Title: Syntaxin 4 (STX4) in Sus scrofa

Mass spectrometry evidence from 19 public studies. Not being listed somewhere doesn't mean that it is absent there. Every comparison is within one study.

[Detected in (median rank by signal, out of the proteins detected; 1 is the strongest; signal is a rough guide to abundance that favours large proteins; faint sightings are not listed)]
* glomerulus; no. 600 of 1400 (1 study)
* lung; no. 1400 of 4600 (1 study)
* ileum; no. 1400 of 3300 (1 study)
* duodenum; no. 1500 of 3500 (1 study)
* liver; no. 1900 of 5600 (1 study)
* jejunum; no. 1500 of 3500 (1 study)
* cecum; no. 1800 of 3500 (1 study)
* anterior pituitary cells; no. 2400 of 6400 (1 study)
* pituitary gland; no. 2500 of 6400 (1 study)
* right ventricle; no. 2300 of 5000 (1 study)
* distal colon; no. 1800 of 3200 (1 study)
* endometrium; no. 2400 of 5100 (1 study)
* lung; no. 2700 of 6100 (1 study)
* longissimus dorsi muscle; no. 2500 of 5100 (1 study)
* left ventricle; no. 2500 of 5000 (1 study)
* pancreatic ductal organoids; no. 3200 of 8300 (1 study)
* right atrium; no. 2600 of 5200 (1 study)
* left atrium; no. 2600 of 5200 (1 study)
* peripheral blood mononuclear cells; no. 2000 of 2800 (1 study)
* heart left ventricle; no. 2200 of 3500 (1 study)
* granulosa cells; no. 2500 of 4300 (1 study)
* caudate nucleus; no. 2700 of 5100 (1 study)
* proximal colon; no. 2300 of 3500 (1 study)
* pancreas; no. 3100 of 6500 (2 studies, 2400 to 3800)

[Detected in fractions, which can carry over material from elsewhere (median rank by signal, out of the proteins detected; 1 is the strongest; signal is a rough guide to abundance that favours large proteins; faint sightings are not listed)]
* gastric parietal cells, tubulovesicles; no. 170 of 2400 (1 study)
* gastric parietal cells, stimulation-associated vesicles; no. 180 of 2400 (1 study)

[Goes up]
* backfat of Ningxiang barrow pigs | 240 days vs 60 days of age | 1.3× (n=3)
* backfat of Ningxiang barrow pigs | 360 days vs 60 days of age | 1.3× (n=3)